== TG 18:1_22:4_22:4 ==

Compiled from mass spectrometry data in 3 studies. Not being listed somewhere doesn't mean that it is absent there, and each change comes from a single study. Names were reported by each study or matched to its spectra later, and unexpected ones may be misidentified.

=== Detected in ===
- MIA PaCa-2 cells (Homo sapiens) [1 study]
- PANC-1 cells (Homo sapiens) [1 study]
- bone marrow-derived macrophages (Mus musculus) [1 study]